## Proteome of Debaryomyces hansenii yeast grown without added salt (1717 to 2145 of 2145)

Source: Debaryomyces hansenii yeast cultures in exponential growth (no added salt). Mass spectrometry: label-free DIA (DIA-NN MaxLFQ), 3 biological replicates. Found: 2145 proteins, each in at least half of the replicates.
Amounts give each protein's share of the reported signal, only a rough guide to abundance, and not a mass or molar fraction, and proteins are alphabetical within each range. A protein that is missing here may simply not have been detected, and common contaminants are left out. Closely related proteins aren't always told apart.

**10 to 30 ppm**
- mRNA cap guanine-N(7) methyltransferase (ABD1)
- GTP:AMP phosphotransferase, mitochondrial (ADK2)
- Altered inheritance of mitochondria protein 18, mitochondrial (AIM18)
- Amino-acid acetyltransferase, mitochondrial (ARG2)
- Acetylornithine aminotransferase, mitochondrial (ARG8)
- Autophagy-related protein 18 (ATG18)
- Iron-sulfur clusters transporter ATM1, mitochondrial (ATM1)
- E3 ubiquitin-protein ligase BRE1 (BRE1)
- Vacuolar protein-sorting protein BRO1 (BRO1)
- ATP-dependent RNA helicase DBP8 (DBP8)
- Formate dehydrogenase (DEHA2A01408g)
- DEHA2A01518p (DEHA2A01518g)
- DEHA2A02332p (DEHA2A02332g)
- DEHA2A02750p (DEHA2A02750g)
- DEHA2A03080p (DEHA2A03080g)
- Large ribosomal subunit protein mL54 (DEHA2A03234g)
- DEHA2A03520p (DEHA2A03520g)
- DEHA2A05082p (DEHA2A05082g)
- DEHA2A05192p (DEHA2A05192g)
- Lysyl-tRNA synthetase (DEHA2A05412g)
- Protein AF-9 homolog (DEHA2A05478g)
- DNA-directed RNA polymerase III subunit RPC6 (DEHA2A06248g)
- DEHA2A06358p (DEHA2A06358g)
- DEHA2A07172p (DEHA2A07172g)
- Uricase (DEHA2A07194g)
- DEHA2A07788p (DEHA2A07788g)
- DEHA2A08118p (DEHA2A08118g)
- DEHA2A08580p (DEHA2A08580g)
- Chitin synthase (DEHA2A08822g)
- DEHA2A09526p (DEHA2A09526g)
- DEHA2A11594p (DEHA2A11594g)
- DEHA2A11616p (DEHA2A11616g)
- Candidapepsin (DEHA2A11858g)
- DEHA2A12034p (DEHA2A12034g)
- tRNA(Phe) 7-((3-amino-3-carboxypropyl)-4-demethylwyosine(37)-N(4))-methyltransferase (DEHA2A12078g)
- GTP-binding protein (DEHA2A12122g)
- Carbonic anhydrase (DEHA2A12430g)
- DEHA2A12848p (DEHA2A12848g)
- GTP cyclohydrolase II (DEHA2A12870g)
- DEHA2A13046p (DEHA2A13046g)
- DEHA2A13244p (DEHA2A13244g)
- DEHA2B01562p (DEHA2B01562g)
- DEHA2B02200p (DEHA2B02200g)
- DEHA2B02530p (DEHA2B02530g)
- Trehalase (DEHA2B02618g)
- ferric-chelate reductase (NADPH) (DEHA2B02772g)
- Aspartate transaminase (DEHA2B03014g)
- DEHA2B03036p (DEHA2B03036g)
- Patatin-like phospholipase domain-containing protein DEHA2B04136g (DEHA2B04136g)
- Protein phosphatase PP2A regulatory subunit B (DEHA2B04708g)
- DEHA2B05170p (DEHA2B05170g)
- DEHA2B06072p (DEHA2B06072g)
- DEHA2B06424p (DEHA2B06424g)
- DEHA2B06490p (DEHA2B06490g)
- Structural maintenance of chromosomes protein (DEHA2B07920g)
- Glucosidase II subunit alpha (DEHA2B08008g)
- DEHA2B08646p (DEHA2B08646g)
- Endoplasmic reticulum-Golgi intermediate compartment protein (DEHA2B08778g)
- DEHA2B08932p (DEHA2B08932g)
- DEHA2B09944p (DEHA2B09944g)
- SURF1-like protein (DEHA2B10648g)
- Non-specific serine/threonine protein kinase (DEHA2B12430g)
- DEHA2B13640p (DEHA2B13640g)
- DEHA2B13882p (DEHA2B13882g)
- 3-oxoacyl-[acyl-carrier-protein] synthase (DEHA2B13948g)
- Galactokinase (DEHA2C02486g)
- DEHA2C02816p (DEHA2C02816g)
- Translation initiation factor IF-2, mitochondrial (DEHA2C03234g)
- DEHA2C04466p (DEHA2C04466g)
- DEHA2C06160p (DEHA2C06160g)
- THO complex subunit 2 (DEHA2C06798g)
- Methylmalonate-semialdehyde dehydrogenase (CoA acylating) (DEHA2C06886g)
- DEHA2C06996p (DEHA2C06996g)
- Tubulin gamma chain (DEHA2C07326g)
- DEHA2C07480p (DEHA2C07480g)
- non-specific serine/threonine protein kinase (DEHA2C07788g)
- DEHA2C08008p (DEHA2C08008g)
- DEHA2C08382p (DEHA2C08382g)
- mitogen-activated protein kinase kinase (DEHA2C08536g)
- DEHA2C11022p (DEHA2C11022g)
- DEHA2C12056p (DEHA2C12056g)
- DEHA2C12342p (DEHA2C12342g)
- DEHA2C12606p (DEHA2C12606g)
- DEHA2C13794p (DEHA2C13794g)
- V-type proton ATPase subunit F (DEHA2C16236g)
- DEHA2C16346p (DEHA2C16346g)
- DEHA2C16500p (DEHA2C16500g)
- non-specific serine/threonine protein kinase (DEHA2C16742g)
- non-specific serine/threonine protein kinase (DEHA2C16896g)
- DEHA2C17248p (DEHA2C17248g)
- DEHA2C17380p (DEHA2C17380g)
- ATP pyrophosphate-lyase (DEHA2C17490g)
- DEHA2C17512p (DEHA2C17512g)
- DEHA2D00990p (DEHA2D00990g)
- DEHA2D01210p (DEHA2D01210g)
- DEHA2D01474p (DEHA2D01474g)
- DEHA2D01496p (DEHA2D01496g)
- DEHA2D01672p (DEHA2D01672g)
- DEHA2D02662p (DEHA2D02662g)
- Ribosomal RNA-processing protein 8 (DEHA2D03674g)
- DEHA2D04466p (DEHA2D04466g)
- DEHA2D05082p (DEHA2D05082g)
- DEHA2D05434p (DEHA2D05434g)
- DEHA2D05478p (DEHA2D05478g)
- DEHA2D05676p (DEHA2D05676g)
- tRNA-dihydrouridine(16/17) synthase [NAD(P)(+)] (DEHA2D06512g)
- Serine/threonine-protein kinase SCH9 (DEHA2D06864g)
- alpha-1,2-Mannosidase (DEHA2D06930g)
- DEHA2D07722p (DEHA2D07722g)
- DEHA2D07942p (DEHA2D07942g)
- DEHA2D08184p (DEHA2D08184g)
- D-lactate dehydrogenase (cytochrome) (DEHA2D08734g)
- DNA-directed RNA polymerase (DEHA2D08866g)
- DEHA2D09152p (DEHA2D09152g)
- DEHA2D10076p (DEHA2D10076g)
- non-specific serine/threonine protein kinase (DEHA2D10296g)
- DEHA2D10362p (DEHA2D10362g)
- DEHA2D10604p (DEHA2D10604g)
- DEHA2D11748p (DEHA2D11748g)
- DEHA2D11836p (DEHA2D11836g)
- Mannosyl-oligosaccharide glucosidase (DEHA2D12254g)
- DEHA2D12782p (DEHA2D12782g)
- DEHA2D13948p (DEHA2D13948g)
- non-specific serine/threonine protein kinase (DEHA2D15862g)
- DEHA2D16082p (DEHA2D16082g)
- DEHA2D16412p (DEHA2D16412g)
- DEHA2D16940p (DEHA2D16940g)
- DEHA2D17578p (DEHA2D17578g)
- DEHA2D18546p (DEHA2D18546g)
- DEHA2D18678p (DEHA2D18678g)
- DEHA2D18788p (DEHA2D18788g)
- DEHA2E00484p (DEHA2E00484g)
- DEHA2E01496p (DEHA2E01496g)
- DEHA2E02376p (DEHA2E02376g)
- DEHA2E03146p (DEHA2E03146g)
- DEHA2E03190p (DEHA2E03190g)
- Mitogen-activated protein kinase (DEHA2E03586g)
- Signal recognition particle receptor subunit beta (DEHA2E03718g)
- DEHA2E05522p (DEHA2E05522g)
- Protein arginine methyltransferase NDUFAF7 (DEHA2E06072g)
- Trafficking protein particle complex subunit BET3 (DEHA2E07018g)
- DEHA2E07128p (DEHA2E07128g)
- NADH dehydrogenase [ubiquinone] 1 beta subcomplex subunit 7 (DEHA2E07238g)
- DNA-directed RNA polymerase subunit (DEHA2E07414g)
- DEHA2E07810p (DEHA2E07810g)
- DEHA2E08074p (DEHA2E08074g)
- DEHA2E09614p (DEHA2E09614g)
- DEHA2E10120p (DEHA2E10120g)
- DEHA2E10604p (DEHA2E10604g)
- 1-phosphatidylinositol 4-kinase (DEHA2E11220g)
- tRNA pseudouridine(32) synthase (DEHA2E11374g)
- Folic acid synthesis protein fol1 (DEHA2E11704g)
- Phospholipid-transporting ATPase (DEHA2E12298g)
- DEHA2E12452p (DEHA2E12452g)
- Exocyst complex component SEC5 (DEHA2E12650g)
- 37S ribosomal protein mrp10, mitochondrial (DEHA2E13156g)
- DEHA2E13508p (DEHA2E13508g)
- DEHA2E13860p (DEHA2E13860g)
- DEHA2E14366p (DEHA2E14366g)
- DEHA2E14850p (DEHA2E14850g)
- DEHA2E14960p (DEHA2E14960g)
- DEHA2E16830p (DEHA2E16830g)
- DEHA2E17600p (DEHA2E17600g)
- DEHA2E18766p (DEHA2E18766g)
- Type II protein arginine methyltransferase (DEHA2E18942g)
- DEHA2E19184p (DEHA2E19184g)
- DEHA2E20702p (DEHA2E20702g)
- protein-serine/threonine phosphatase (DEHA2E21912g)
- Dolichyl-phosphate beta-glucosyltransferase (DEHA2E22704g)
- DEHA2E23650p (DEHA2E23650g)
- DEHA2E23716p (DEHA2E23716g)
- DEHA2F01474p (DEHA2F01474g)
- Small nuclear ribonucleoprotein Sm D2 (DEHA2F02156g)
- DEHA2F02794p (DEHA2F02794g)
- Mediator of RNA polymerase II transcription subunit 15 (DEHA2F04048g)
- Signal peptidase complex subunit 2 (DEHA2F05874g)
- Gamma-glutamylcyclotransferase (DEHA2F05962g)
- DEHA2F06644p (DEHA2F06644g)
- DEHA2F06710p (DEHA2F06710g)
- DEHA2F06776p (DEHA2F06776g)
- DEHA2F07040p (DEHA2F07040g)
- Ribosome quality control complex subunit 2 (DEHA2F07678g)
- DEHA2F08206p (DEHA2F08206g)
- Mitochondrial thiamine pyrophosphate carrier 1 (DEHA2F08448g)
- Glycerol-3-phosphate dehydrogenase (DEHA2F09372g)
- Mitochondrial Rho GTPase (DEHA2F09812g)
- dTMP kinase (DEHA2F10252g)
- ATP-dependent RNA helicase (DEHA2F10670g)
- Mevalonate kinase (DEHA2F11176g)
- Guanine nucleotide-exchange factor SEC12 (DEHA2F12320g)
- DEHA2F12562p (DEHA2F12562g)
- DEHA2F13002p (DEHA2F13002g)
- DEHA2F14190p (DEHA2F14190g)
- DEHA2F18040p (DEHA2F18040g)
- DEHA2F18194p (DEHA2F18194g)
- DEHA2F19646p (DEHA2F19646g)
- DEHA2F21076p (DEHA2F21076g)
- DEHA2F21912p (DEHA2F21912g)
- DEHA2F22682p (DEHA2F22682g)
- DEHA2F22990p (DEHA2F22990g)
- DEHA2F23958p (DEHA2F23958g)
- AP complex subunit beta (DEHA2F24816g)
- DEHA2F24948p (DEHA2F24948g)
- DEHA2F25014p (DEHA2F25014g)
- DEHA2F25432p (DEHA2F25432g)
- DEHA2F26752p (DEHA2F26752g)
- DEHA2G01232p (DEHA2G01232g)
- AP-3 complex subunit delta (DEHA2G01518g)
- Structural maintenance of chromosomes protein (DEHA2G01606g)
- DEHA2G01738p (DEHA2G01738g)
- Serine/threonine-protein kinase BUR1 (DEHA2G02266g)
- DEHA2G02420p (DEHA2G02420g)
- DEHA2G02970p (DEHA2G02970g)
- DEHA2G03102p (DEHA2G03102g)
- DEHA2G03982p (DEHA2G03982g)
- DEHA2G04004p (DEHA2G04004g)
- DEHA2G04312p (DEHA2G04312g)
- DEHA2G04708p (DEHA2G04708g)
- DEHA2G05456p (DEHA2G05456g)
- Beta-glucosidase (DEHA2G06534g)
- DEHA2G07722p (DEHA2G07722g)
- Mannan endo-1,6-alpha-mannosidase (DEHA2G08602g)
- DEHA2G08976p (DEHA2G08976g)
- DEHA2G09790p (DEHA2G09790g)
- DEHA2G10472p (DEHA2G10472g)
- Ubiquitin carboxyl-terminal hydrolase 2 (DEHA2G10494g)
- non-specific serine/threonine protein kinase (DEHA2G10692g)
- DEHA2G10824p (DEHA2G10824g)
- 2-dehydropantoate 2-reductase (DEHA2G13332g)
- DEHA2G13926p (DEHA2G13926g)
- Transcriptional adapter 2 (DEHA2G14454g)
- DEHA2G14916p (DEHA2G14916g)
- Exocyst complex component SEC15 (DEHA2G16720g)
- Nuclear pore complex protein (DEHA2G17116g)
- DEHA2G17160p (DEHA2G17160g)
- DEHA2G17446p (DEHA2G17446g)
- DEHA2G18062p (DEHA2G18062g)
- E3 ubiquitin-protein ligase (DEHA2G18568g)
- DEHA2G20108p (DEHA2G20108g)
- DEHA2G20394p (DEHA2G20394g)
- DEHA2G20526p (DEHA2G20526g)
- DEHA2G20966p (DEHA2G20966g)
- DEHA2G21846p (DEHA2G21846g)
- DEHA2G23848p (DEHA2G23848g)
- DEHA2G24486p (DEHA2G24486g)
- DNA polymerase epsilon subunit B (DPB2)
- Chromatin modification-related protein EAF1 (EAF1)
- Protein-lysine N-methyltransferase EFM4 (EFM4)
- Protein N-terminal and lysine N-methyltransferase EFM7 (EFM7)
- Histone acetyltransferase ESA1 (ESA1)
- Pre-rRNA-processing protein ESF2 (ESF2)
- Ferulic acid decarboxylase 1 (FDC1)
- Histone acetyltransferase type B subunit 2 (HAT2)
- IMP-specific 5'-nucleotidase 1 (ISN1)
- Mediator of RNA polymerase II transcription subunit 6 (MED6)
- Mitochondrial genome maintenance protein MGM101 (MGM101)
- ATP-dependent RNA helicase MRH4, mitochondrial (MRH4)
- Cytoplasmic tRNA 2-thiolation protein 1 (NCS6)
- Stress response protein NST1 (NST1)
- Lysophospholipase NTE1 (NTE1)
- Oxidant-induced cell-cycle arrest protein 5 (OCA5)
- DNA polymerase epsilon catalytic subunit A (POL2)
- Pre-mRNA-processing ATP-dependent RNA helicase PRP5 (PRP5)
- Phosphatidylserine decarboxylase proenzyme 2 (PSD2)
- pH-response regulator protein palF/RIM8 (RIM8)
- Serine/threonine-protein phosphatase 2A activator 2 (RRD2)
- Small ribosomal subunit protein mS23 (RSM25)
- Phosphatidylinositol transfer protein SFH5 (SFH5)
- Probable kinetochore protein SPC24 (SPC24)
- RNA polymerase II subunit A C-terminal domain phosphatase SSU72 (SSU72)
- Serine/threonine-protein kinase STE20 (STE20)
- Helicase SWR1 (SWR1)
- General transcription and DNA repair factor IIH subunit TFB2 (TFB2)
- RNA polymerase II transcription factor B subunit 3 (TFB3)
- Mitochondrial import inner membrane translocase subunit TIM54 (TIM54)
- Mitochondrial thiamine pyrophosphate carrier 1 (TPC1)
- tRNA:m(4)X modification enzyme TRM13 (TRM13)
- V-type proton ATPase subunit c' (VMA11)
- RNA-binding protein VTS1 (VTS1)

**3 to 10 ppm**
- Serine/threonine-protein kinase ATG1 (ATG1)
- Pre-mRNA-splicing factor CWC2 (CWC2)
- General transcription and DNA repair factor IIH (DEHA2A01606g)
- DEHA2A02024p (DEHA2A02024g)
- Polynucleotide adenylyltransferase (DEHA2A02200g)
- DEHA2A04884p (DEHA2A04884g)
- DEHA2A05390p (DEHA2A05390g)
- DEHA2A06160p (DEHA2A06160g)
- DEHA2A06314p (DEHA2A06314g)
- DEHA2A06754p (DEHA2A06754g)
- Ubiquitin carboxyl-terminal hydrolase (DEHA2A07942g)
- DEHA2A08096p (DEHA2A08096g)
- DEHA2A09218p (DEHA2A09218g)
- Protein BZZ1 (DEHA2A09284g)
- DEHA2A10406p (DEHA2A10406g)
- DEHA2A11572p (DEHA2A11572g)
- DEHA2A13838p (DEHA2A13838g)
- DEHA2A14146p (DEHA2A14146g)
- DEHA2B03806p (DEHA2B03806g)
- DEHA2B03960p (DEHA2B03960g)
- DEHA2B04070p (DEHA2B04070g)
- DEHA2B04532p (DEHA2B04532g)
- Succinate-semialdehyde dehydrogenase (DEHA2B06556g)
- Beta-glucosidase (DEHA2B07458g)
- DEHA2B08206p (DEHA2B08206g)
- DEHA2B08360p (DEHA2B08360g)
- DEHA2B08822p (DEHA2B08822g)
- DEHA2B10120p (DEHA2B10120g)
- Repressor of RNA polymerase III transcription MAF1 (DEHA2B13002g)
- Phosphoinositide 5-phosphatase (DEHA2B13332g)
- DEHA2B15818p (DEHA2B15818g)
- DEHA2C01474p (DEHA2C01474g)
- DEHA2C01562p (DEHA2C01562g)
- Phospholipase D (DEHA2C02926g)
- DEHA2C03102p (DEHA2C03102g)
- Pheromone-regulated membrane protein 10 (DEHA2C03278g)
- CDP-diacylglycerol--inositol 3-phosphatidyltransferase (DEHA2C08646g)
- DEHA2C08778p (DEHA2C08778g)
- Ribose-phosphate diphosphokinase (DEHA2C10010g)
- DEHA2C10164p (DEHA2C10164g)
- DEHA2C11638p (DEHA2C11638g)
- DEHA2C11858p (DEHA2C11858g)
- DEHA2C12364p (DEHA2C12364g)
- non-specific serine/threonine protein kinase (DEHA2C12430g)
- DNA helicase (DEHA2C15774g)
- DEHA2C15972p (DEHA2C15972g)
- DEHA2C16016p (DEHA2C16016g)
- Component of oligomeric Golgi complex 4 (DEHA2C16148g)
- DEHA2C16192p (DEHA2C16192g)
- Chitin biosynthesis protein CHS5 (DEHA2C16214g)
- DEHA2C17028p (DEHA2C17028g)
- DEHA2D02222p (DEHA2D02222g)
- Mitochondrial thiamine pyrophosphate carrier 1 (DEHA2D02970g)
- DEHA2D02992p (DEHA2D02992g)
- DEHA2D04290p (DEHA2D04290g)
- DEHA2D05192p (DEHA2D05192g)
- L-lactate dehydrogenase (cytochrome) (DEHA2D05522g)
- Dolichyl-phosphate-mannose--protein mannosyltransferase (DEHA2D06402g)
- GPI ethanolamine phosphate transferase 3 (DEHA2D06908g)
- Peroxin-7 (DEHA2D11858g)
- DNA primase (DEHA2D13838g)
- DEHA2D15180p (DEHA2D15180g)
- DEHA2D16720p (DEHA2D16720g)
- DNA repair protein RAD50 (DEHA2D17314g)
- DEHA2D17644p (DEHA2D17644g)
- DEHA2E00528p (DEHA2E00528g)
- DEHA2E01452p (DEHA2E01452g)
- DEHA2E02090p (DEHA2E02090g)
- DEHA2E02244p (DEHA2E02244g)
- Geranylgeranyl transferase type-2 subunit beta (DEHA2E02860g)
- DEHA2E03388p (DEHA2E03388g)
- DEHA2E06996p (DEHA2E06996g)
- DEHA2E09042p (DEHA2E09042g)
- DEHA2E11330p (DEHA2E11330g)
- DEHA2E11836p (DEHA2E11836g)
- DEHA2E12716p (DEHA2E12716g)
- DEHA2E12760p (DEHA2E12760g)
- DEHA2E13706p (DEHA2E13706g)
- DEHA2E17292p (DEHA2E17292g)
- DEHA2E19052p (DEHA2E19052g)
- DEHA2E19558p (DEHA2E19558g)
- DEHA2E19800p (DEHA2E19800g)
- HECT-type E3 ubiquitin transferase (DEHA2E20042g)
- DEHA2F02904p (DEHA2F02904g)
- DEHA2F03696p (DEHA2F03696g)
- DEHA2F04708p (DEHA2F04708g)
- NAD-dependent protein deacetylase (DEHA2F07656g)
- DEHA2F07854p (DEHA2F07854g)
- RNA helicase (DEHA2F08624g)
- DEHA2F08932p (DEHA2F08932g)
- RING-type E3 ubiquitin transferase (DEHA2F09174g)
- DEHA2F09878p (DEHA2F09878g)
- non-specific serine/threonine protein kinase (DEHA2F12408g)
- DEHA2F12716p (DEHA2F12716g)
- DEHA2F14520p (DEHA2F14520g)
- Exocyst complex component EXO84 (DEHA2F15620g)
- Dynein heavy chain, cytoplasmic (DEHA2F16522g)
- 1-phosphatidylinositol-4-phosphate 5-kinase (DEHA2F18062g)
- DEHA2F18150p (DEHA2F18150g)
- DEHA2F19492p (DEHA2F19492g)
- Isoleucyl-tRNA synthetase (DEHA2F20372g)
- DEHA2F21648p (DEHA2F21648g)
- Condensin complex subunit 1 (DEHA2F23386g)
- DEHA2F25498p (DEHA2F25498g)
- DEHA2F26290p (DEHA2F26290g)
- Endo-1,3(4)-beta-glucanase (DEHA2G00726g)
- DEHA2G01562p (DEHA2G01562g)
- DEHA2G02530p (DEHA2G02530g)
- DEHA2G02552p (DEHA2G02552g)
- Exocyst complex component Sec6 (DEHA2G03674g)
- protein-tyrosine-phosphatase (DEHA2G04510g)
- non-specific serine/threonine protein kinase (DEHA2G04906g)
- DEHA2G05522p (DEHA2G05522g)
- DEHA2G05896p (DEHA2G05896g)
- DEHA2G06798p (DEHA2G06798g)
- DEHA2G10868p (DEHA2G10868g)
- General transcription and DNA repair factor IIH helicase subunit XPD (DEHA2G12056g)
- Sphingolipid delta(4)-desaturase (DEHA2G12232g)
- DEHA2G16060p (DEHA2G16060g)
- Peptide chain release factor 1, mitochondrial (DEHA2G17204g)
- DEHA2G17358p (DEHA2G17358g)
- DEHA2G21362p (DEHA2G21362g)
- DEHA2G22154p (DEHA2G22154g)
- DEHA2G23804p (DEHA2G23804g)
- DEHA2G23936p (DEHA2G23936g)
- Inclusion body clearance protein IML2 (IML2)
- Mitochondrial distribution and morphology protein 10 (MDM10)
- Ribosome-releasing factor 2, mitochondrial (MEF2)
- Endonuclease III homolog (NTG1)
- Peroxisomal ATPase PEX6 (PEX6)
- Protein PXR1 (PXR1)
- Mediator of RNA polymerase II transcription subunit 18 (SRB5)
- Serine/threonine-protein kinase SSN3 (SSN3)

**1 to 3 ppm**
- E3 ubiquitin-protein ligase PEP5 (DEHA2B05192g)
- DEHA2B11682p (DEHA2B11682g)
- Protein-lysine N-methyltransferase (DEHA2B12870g)
- DEHA2C12474p (DEHA2C12474g)
- Ornithine transcarbamylase (DEHA2D03520g)
- DEHA2D05170p (DEHA2D05170g)
- DEHA2D06556p (DEHA2D06556g)
- Transcription factor MBP1 (DEHA2D07436g)
- Spliceosomal protein DIB1 (DEHA2D10758g)
- DEHA2E10054p (DEHA2E10054g)
- DEHA2E10780p (DEHA2E10780g)
- DEHA2F23606p (DEHA2F23606g)
- DEHA2G05016p (DEHA2G05016g)
- Non-specific serine/threonine protein kinase (DEHA2G13948g)
- DEHA2G18040p (DEHA2G18040g)
- Phospholipid-transporting ATPase (DEHA2G21340g)
- B-related factor 1 (DEHA2G23738g)